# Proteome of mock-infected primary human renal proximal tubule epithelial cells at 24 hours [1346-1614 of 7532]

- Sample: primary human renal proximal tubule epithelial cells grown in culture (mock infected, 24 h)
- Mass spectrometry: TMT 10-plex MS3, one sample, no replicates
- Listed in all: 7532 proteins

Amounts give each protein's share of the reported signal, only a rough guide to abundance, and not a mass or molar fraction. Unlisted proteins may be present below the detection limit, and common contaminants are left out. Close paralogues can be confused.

- U2SURP (U2 snRNP-associated SURP motif-containing protein)  190 ppm
- GPRC5C (G-protein coupled receptor family C group 5 member C)  190 ppm
- SLC20A1 (Sodium-dependent phosphate transporter 1)  190 ppm
- BCL2L2 (Bcl-2-like protein 2)  190 ppm
- CEP55 (Centrosomal protein of 55 kDa)  190 ppm
- COPS4 (COP9 signalosome complex subunit 4)  190 ppm
- PPP1CC (Serine/threonine-protein phosphatase PP1-gamma catalytic subunit)  190 ppm
- RBM12 (RNA-binding protein 12)  190 ppm
- EEF1B2 (Elongation factor 1-beta)  190 ppm
- GOLGA2 (Golgin subfamily A member 2)  190 ppm
- JAK1 (Tyrosine-protein kinase JAK1)  190 ppm
- LAD1 (Ladinin-1)  190 ppm
- NSD2 (Histone-lysine N-methyltransferase NSD2)  190 ppm
- ABR (Active breakpoint cluster region-related protein)  190 ppm
- RBM27 (RNA-binding protein 27)  190 ppm
- PSPH (Phosphoserine phosphatase)  190 ppm
- ALDH4A1 (Delta-1-pyrroline-5-carboxylate dehydrogenase, mitochondrial)  190 ppm
- SPECC1 (Cytospin-B)  190 ppm
- WDR70 (WD repeat-containing protein 70)  190 ppm
- CUTA (Protein CutA)  190 ppm
- WIZ (Protein Wiz)  190 ppm
- FLOT1 (Flotillin-1)  180 ppm
- FXR1 (RNA-binding protein FXR1)  180 ppm
- SLC25A13 (Electrogenic aspartate/glutamate antiporter SLC25A13, mitochondrial)  180 ppm
- GBA1 (Lysosomal acid glucosylceramidase)  180 ppm
- BLMH (Bleomycin hydrolase)  180 ppm
- AK5 (Adenylate kinase isoenzyme 5)  180 ppm
- TXNDC9 (Thioredoxin domain-containing protein 9)  180 ppm
- FRG1 (Protein FRG1)  180 ppm
- HPRT1 (Hypoxanthine-guanine phosphoribosyltransferase)  180 ppm
- THADA (tRNA (32-2'-O)-methyltransferase regulator THADA)  180 ppm
- SEC14L2 (SEC14-like protein 2)  180 ppm
- CUL4A (Cullin-4A)  180 ppm
- GNL3 (Guanine nucleotide-binding protein-like 3)  180 ppm
- EXOC5 (Exocyst complex component 5)  180 ppm
- LGALS3 (Galectin-3)  180 ppm
- RIPK1 (Receptor-interacting serine/threonine-protein kinase 1)  180 ppm
- CCDC6 (Coiled-coil domain-containing protein 6)  180 ppm
- BPTF (Nucleosome-remodeling factor subunit BPTF)  180 ppm
- RIF1 (Telomere-associated protein RIF1)  180 ppm
- VPS26A (Vacuolar protein sorting-associated protein 26A)  180 ppm
- ZFYVE19 (Abscission/NoCut checkpoint regulator)  180 ppm
- DLAT (Dihydrolipoyllysine-residue acetyltransferase component of pyruvate dehydrogenase complex, mitochondrial)  180 ppm
- SET (Protein SET)  180 ppm
- TXN (Thioredoxin)  180 ppm
- SEH1L (Nucleoporin SEH1)  180 ppm
- RBM28 (RNA-binding protein 28)  180 ppm
- TFAM (Transcription factor A, mitochondrial)  180 ppm
- EPHX1 (Epoxide hydrolase 1)  180 ppm
- HPS3 (BLOC-2 complex member HPS3)  180 ppm
- TAOK1 (Serine/threonine-protein kinase TAO1)  180 ppm
- WASHC4 (WASH complex subunit 4)  180 ppm
- OSBP (Oxysterol-binding protein 1)  180 ppm
- NOL8 (Nucleolar protein 8)  180 ppm
- GTF2F2 (General transcription factor IIF subunit 2)  180 ppm
- SAMM50 (Sorting and assembly machinery component 50 homolog)  180 ppm
- SH3GL1 (Endophilin-A2)  180 ppm
- FBL (rRNA 2'-O-methyltransferase fibrillarin)  180 ppm
- CHD2 (Chromodomain-helicase-DNA-binding protein 2)  180 ppm
- SBDS (Ribosome maturation protein SBDS)  180 ppm
- PPFIA1 (Liprin-alpha-1)  180 ppm
- STAG2 (Cohesin subunit SA-2)  180 ppm
- MYDGF (Myeloid-derived growth factor)  180 ppm
- DENND4C (DENN domain-containing protein 4C)  180 ppm
- GIT1 (ARF GTPase-activating protein GIT1)  180 ppm
- ATRX (Transcriptional regulator ATRX)  180 ppm
- DNAJC10 (DnaJ homolog subfamily C member 10)  180 ppm
- FAM3C (Protein FAM3C)  180 ppm
- SEC61A1 (Protein transport protein Sec61 subunit alpha isoform 1)  180 ppm
- DNAJC8 (DnaJ homolog subfamily C member 8)  180 ppm
- FYCO1 (FYVE and coiled-coil domain-containing protein 1)  180 ppm
- SH3KBP1 (SH3 domain-containing kinase-binding protein 1)  180 ppm
- ZPR1 (Zinc finger protein ZPR1)  180 ppm
- CTR9 (RNA polymerase-associated protein CTR9 homolog)  180 ppm
- SRP54 (Signal recognition particle subunit SRP54)  180 ppm
- PSMB5 (Proteasome subunit beta type-5)  180 ppm
- POLR1C (DNA-directed RNA polymerases I and III subunit RPAC1)  180 ppm
- FARP1 (FERM, ARHGEF and pleckstrin domain-containing protein 1)  180 ppm
- CDC23 (Cell division cycle protein 23 homolog)  180 ppm
- RB1 (Retinoblastoma-associated protein)  180 ppm
- SRGAP1 (SLIT-ROBO Rho GTPase-activating protein 1)  180 ppm
- HOOK1 (Protein Hook homolog 1)  180 ppm
- H3BN98 (40S ribosomal protein S15a)  180 ppm
- PSIP1 (PC4 and SFRS1-interacting protein)  180 ppm
- RAP1GDS1 (Rap1 GTPase-GDP dissociation stimulator 1)  180 ppm
- P3H2 (Prolyl 3-hydroxylase 2)  180 ppm
- GTF3C4 (General transcription factor 3C polypeptide 4)  180 ppm
- LACTB2 (Endoribonuclease LACTB2)  180 ppm
- TTLL12 (Tubulin--tyrosine ligase-like protein 12)  180 ppm
- DICER1 (Endoribonuclease Dicer)  180 ppm
- REEP5 (Receptor expression-enhancing protein 5)  180 ppm
- KIF11 (Kinesin-like protein KIF11)  180 ppm
- H2AX (Histone H2AX)  180 ppm
- DNAJC11 (DnaJ homolog subfamily C member 11)  180 ppm
- AAK1 (AP2-associated protein kinase 1)  180 ppm
- BICC1 (Protein bicaudal C homolog 1)  180 ppm
- POLR1B (DNA-directed RNA polymerase I subunit RPA2)  180 ppm
- ZC3H15 (Zinc finger CCCH domain-containing protein 15)  180 ppm
- PRPF31 (U4/U6 small nuclear ribonucleoprotein Prp31)  180 ppm
- ARF3 (ADP-ribosylation factor 3)  180 ppm
- ARHGAP21 (Rho GTPase-activating protein 21)  180 ppm
- FUS (RNA-binding protein FUS)  180 ppm
- NCOR1 (Nuclear receptor corepressor 1)  180 ppm
- SPAG1 (Sperm-associated antigen 1)  180 ppm
- UBASH3B (Ubiquitin-associated and SH3 domain-containing protein B)  180 ppm
- DTYMK (Thymidylate kinase)  180 ppm
- NMT1 (Glycylpeptide N-tetradecanoyltransferase 1)  180 ppm
- SNRPD2 (Small nuclear ribonucleoprotein Sm D2)  180 ppm
- EXOC4 (Exocyst complex component 4)  180 ppm
- VAT1 (Synaptic vesicle membrane protein VAT-1 homolog)  180 ppm
- TBCA (Tubulin-specific chaperone A)  180 ppm
- ATP2B4 (Plasma membrane calcium-transporting ATPase 4)  180 ppm
- PLRG1 (Pleiotropic regulator 1)  180 ppm
- KIF2A (Kinesin-like protein KIF2A)  180 ppm
- TBCE (Tubulin-specific chaperone E)  180 ppm
- PTPN9 (Tyrosine-protein phosphatase non-receptor type 9)  180 ppm
- TMPO (Lamina-associated polypeptide 2, isoform alpha)  180 ppm
- FKBP9 (Peptidyl-prolyl cis-trans isomerase FKBP9)  180 ppm
- PPP1R10 (Serine/threonine-protein phosphatase 1 regulatory subunit 10)  180 ppm
- EIF1AX (Eukaryotic translation initiation factor 1A, X-chromosomal)  180 ppm
- MAPRE1 (Microtubule-associated protein RP/EB family member 1)  180 ppm
- GSDME (Gasdermin-E)  180 ppm
- MTAP (S-methyl-5'-thioadenosine phosphorylase)  180 ppm
- AIMP2 (Aminoacyl tRNA synthase complex-interacting multifunctional protein 2)  180 ppm
- TPX2 (Targeting protein for Xklp2)  180 ppm
- TBL2 (Transducin beta-like protein 2)  170 ppm
- TMOD3 (Tropomodulin-3)  170 ppm
- ZNFX1 (NFX1-type zinc finger-containing protein 1)  170 ppm
- TRMT1 (tRNA (guanine(26)-N(2))-dimethyltransferase)  170 ppm
- SPR (Sepiapterin reductase)  170 ppm
- GOLM1 (Golgi membrane protein 1)  170 ppm
- RAB7A (Ras-related protein Rab-7a)  170 ppm
- PRPS2 (Ribose-phosphate pyrophosphokinase 2)  170 ppm
- MCM3AP (Germinal-center associated nuclear protein)  170 ppm
- TNPO1 (Transportin-1)  170 ppm
- ANAPC7 (Anaphase-promoting complex subunit 7)  170 ppm
- RPLP2 (Large ribosomal subunit protein P2)  170 ppm
- VDAC3 (Non-selective voltage-gated ion channel VDAC3)  170 ppm
- SRSF4 (Serine/arginine-rich splicing factor 4)  170 ppm
- RFC4 (Replication factor C subunit 4)  170 ppm
- EIF4E (Eukaryotic translation initiation factor 4E)  170 ppm
- SPP1 (Osteopontin)  170 ppm
- MRPS28 (Small ribosomal subunit protein bS1m)  170 ppm
- COG4 (Conserved oligomeric Golgi complex subunit 4)  170 ppm
- ACTR1A (Alpha-centractin)  170 ppm
- POLR3B (DNA-directed RNA polymerase III subunit RPC2)  170 ppm
- TXLNG (Gamma-taxilin)  170 ppm
- APOL2 (Apolipoprotein L2)  170 ppm
- ECH1 (Delta(3,5)-Delta(2,4)-dienoyl-CoA isomerase, mitochondrial)  170 ppm
- GPHN (Gephyrin)  170 ppm
- GRSF1 (G-rich sequence factor 1)  170 ppm
- PSME2 (Proteasome activator complex subunit 2)  170 ppm
- SCYL1 (N-terminal kinase-like protein)  170 ppm
- ANAPC1 (Anaphase-promoting complex subunit 1)  170 ppm
- CLMN (Calmin)  170 ppm
- PNPT1 (Polyribonucleotide nucleotidyltransferase 1, mitochondrial)  170 ppm
- CHERP (Calcium homeostasis endoplasmic reticulum protein)  170 ppm
- HMGN5 (High mobility group nucleosome-binding domain-containing protein 5)  170 ppm
- CEMIP2 (Cell surface hyaluronidase CEMIP2)  170 ppm
- VPS11 (Vacuolar protein sorting-associated protein 11 homolog)  170 ppm
- DERA (Deoxyribose-phosphate aldolase)  170 ppm
- TRAPPC8 (Trafficking protein particle complex subunit 8)  170 ppm
- QPRT (Nicotinate-nucleotide pyrophosphorylase [carboxylating])  170 ppm
- WAPL (Wings apart-like protein homolog)  170 ppm
- HEATR5B (HEAT repeat-containing protein 5B)  170 ppm
- HMGA1 (High mobility group protein HMG-I/HMG-Y)  170 ppm
- DECR1 (2,4-dienoyl-CoA reductase [(3E)-enoyl-CoA-producing], mitochondrial)  170 ppm
- BAIAP2 (Brain-specific angiogenesis inhibitor 1-associated protein 2)  170 ppm
- DUT (Deoxyuridine 5'-triphosphate nucleotidohydrolase, mitochondrial)  170 ppm
- ADAM9 (Disintegrin and metalloproteinase domain-containing protein 9)  170 ppm
- PTPRF (Receptor-type tyrosine-protein phosphatase F)  170 ppm
- KLC2 (Kinesin light chain 2)  170 ppm
- LRPAP1 (Alpha-2-macroglobulin receptor-associated protein)  170 ppm
- FAM114A2 (Protein FAM114A2)  170 ppm
- ZW10 (Centromere/kinetochore protein zw10 homolog)  170 ppm
- NEK9 (Serine/threonine-protein kinase Nek9)  170 ppm
- RBM15 (RNA-binding protein 15)  170 ppm
- CUL5 (Cullin-5)  170 ppm
- GGT1 (Glutathione hydrolase 1 proenzyme)  170 ppm
- APBB1IP (Amyloid beta A4 precursor protein-binding family B member 1-interacting protein)  170 ppm
- PRRC1 (Protein PRRC1)  170 ppm
- CHMP7 (Charged multivesicular body protein 7)  170 ppm
- NUP160 (Nuclear pore complex protein Nup160)  170 ppm
- STXBP3 (Syntaxin-binding protein 3)  170 ppm
- SH3PXD2B (SH3 and PX domain-containing protein 2B)  170 ppm
- PUS1 (Pseudouridylate synthase 1 homolog)  170 ppm
- SAP18 (Histone deacetylase complex subunit SAP18)  170 ppm
- NSFL1C (NSFL1 cofactor p47)  170 ppm
- STT3B (Dolichyl-diphosphooligosaccharide--protein glycosyltransferase subunit STT3B)  170 ppm
- CPSF2 (Cleavage and polyadenylation specificity factor subunit 2)  170 ppm
- ALDH3A2 (Aldehyde dehydrogenase family 3 member A2)  170 ppm
- IST1 (IST1 homolog)  170 ppm
- PUS7 (Pseudouridylate synthase 7 homolog)  170 ppm
- GNAS (Guanine nucleotide-binding protein G(s) subunit alpha isoforms XLas)  170 ppm
- MAN2B1 (Lysosomal alpha-mannosidase)  170 ppm
- PDXDC1 (Pyridoxal-dependent decarboxylase domain-containing protein 1)  170 ppm
- NIT2 (Omega-amidase NIT2)  170 ppm
- RHOC (Rho-related GTP-binding protein RhoC)  170 ppm
- DPP9 (Dipeptidyl peptidase 9)  170 ppm
- MAP7D1 (MAP7 domain-containing protein 1)  170 ppm
- ITGA6 (Integrin alpha-6)  170 ppm
- LMAN2 (Vesicular integral-membrane protein VIP36)  170 ppm
- PGM3 (Phosphoacetylglucosamine mutase)  170 ppm
- AMACR (Alpha-methylacyl-CoA racemase)  170 ppm
- CRK (Adapter molecule crk)  170 ppm
- TNRC6B (Trinucleotide repeat-containing gene 6B protein)  170 ppm
- MON2 (Protein MON2 homolog)  170 ppm
- PPIE (Peptidyl-prolyl cis-trans isomerase E)  170 ppm
- AP1G1 (AP-1 complex subunit gamma-1)  170 ppm
- ACOT7 (Cytosolic acyl coenzyme A thioester hydrolase)  170 ppm
- SUMF2 (Sulfatase-modifying factor 2)  170 ppm
- EIF3J (Eukaryotic translation initiation factor 3 subunit J)  170 ppm
- CORO1B (Coronin-1B)  170 ppm
- ARHGAP12 (Rho GTPase-activating protein 12)  170 ppm
- DNAJA1 (DnaJ homolog subfamily A member 1)  170 ppm
- ITGB4 (Integrin beta-4)  170 ppm
- UBAP2 (Ubiquitin-associated protein 2)  170 ppm
- NLN (Neurolysin, mitochondrial)  170 ppm
- HAUS6 (HAUS augmin-like complex subunit 6)  170 ppm
- ACTL6A (Actin-like protein 6A)  170 ppm
- ITSN1 (Intersectin-1)  170 ppm
- PCCB (Propionyl-CoA carboxylase beta chain, mitochondrial)  170 ppm
- MRPS31 (Small ribosomal subunit protein mS31)  170 ppm
- ARPC1B (Actin-related protein 2/3 complex subunit 1B)  170 ppm
- LMAN1 (Protein ERGIC-53)  170 ppm
- SACM1L (Phosphatidylinositol-3-phosphatase SAC1)  170 ppm
- ITSN2 (Intersectin-2)  170 ppm
- TRIP4 (Activating signal cointegrator 1)  170 ppm
- RAB8A (Ras-related protein Rab-8A)  170 ppm
- BMS1 (Ribosome biogenesis protein BMS1 homolog)  170 ppm
- UBE2Z (Ubiquitin-conjugating enzyme E2 Z)  170 ppm
- TRMT10C (tRNA methyltransferase 10 homolog C)  170 ppm
- PGP (Glycerol-3-phosphate phosphatase)  170 ppm
- RBBP6 (E3 ubiquitin-protein ligase RBBP6)  170 ppm
- RAB11FIP1 (Rab11 family-interacting protein 1)  170 ppm
- PSMB8 (Proteasome subunit beta type-8)  170 ppm
- SCFD1 (Sec1 family domain-containing protein 1)  170 ppm
- RNASET2 (Ribonuclease T2)  170 ppm
- GSTO1 (Glutathione S-transferase omega-1)  170 ppm
- PSMA2 (Proteasome subunit alpha type-2)  170 ppm
- SORD (Sorbitol dehydrogenase)  170 ppm
- ADK (Adenosine kinase)  170 ppm
- ANK2 (Ankyrin-2)  170 ppm
- VAPB (Vesicle-associated membrane protein-associated protein B/C)  170 ppm
- RPL29 (Large ribosomal subunit protein eL29)  170 ppm
- MANF (Mesencephalic astrocyte-derived neurotrophic factor)  160 ppm
- MAP2K3 (Dual specificity mitogen-activated protein kinase kinase 3)  160 ppm
- DDX42 (ATP-dependent RNA helicase DDX42)  160 ppm
- BAG2 (BAG family molecular chaperone regulator 2)  160 ppm
- NEXN (Nexilin)  160 ppm
- AASDHPPT (L-aminoadipate-semialdehyde dehydrogenase-phosphopantetheinyl transferase)  160 ppm
- ATXN2 (Ataxin-2)  160 ppm
- FKBP10 (Peptidyl-prolyl cis-trans isomerase FKBP10)  160 ppm
- KIF1C (Kinesin-like protein KIF1C)  160 ppm
- RPS8 (Small ribosomal subunit protein eS8)  160 ppm
- DEK (Protein DEK)  160 ppm
- RPL28 (Large ribosomal subunit protein eL28)  160 ppm
- DYNC1LI1 (Cytoplasmic dynein 1 light intermediate chain 1)  160 ppm
- ZMPSTE24 (CAAX prenyl protease 1 homolog)  160 ppm
- NOL11 (Nucleolar protein 11)  160 ppm
- BCAT1 (Branched-chain-amino-acid aminotransferase, cytosolic)  160 ppm
- EFHD2 (EF-hand domain-containing protein D2)  160 ppm
- HMBS (Porphobilinogen deaminase)  160 ppm
- IKBIP (Inhibitor of nuclear factor kappa-B kinase-interacting protein)  160 ppm
- EXOSC10 (Exosome complex component 10)  160 ppm
- USP8 (Ubiquitin carboxyl-terminal hydrolase 8)  160 ppm
- CHCHD3 (MICOS complex subunit MIC19)  160 ppm
- FKBP15 (FK506-binding protein 15)  160 ppm
- CAB39 (Calcium-binding protein 39)  160 ppm